sec31a (Protein transport protein Sec31A), Danio rerio

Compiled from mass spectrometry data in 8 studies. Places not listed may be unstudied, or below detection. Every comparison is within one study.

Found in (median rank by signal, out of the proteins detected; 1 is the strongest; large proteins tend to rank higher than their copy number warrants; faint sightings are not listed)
liver | no. 660 of 5200 (1 study)
retina | no. 440 of 1300 (1 study)
PAC2 cells | no. 1200 of 6400 (1 study)
gastrointestinal tract | no. 920 of 1700 (1 study)
embryo | no. 2000 of 7700 (1 study)
larval trunk | no. 2200 of 5700 (1 study)
larva | no. 2900 of 6000 (1 study)
ventricle | no. 3200 of 5000 (1 study)
atrium | no. 3500 of 5300 (1 study)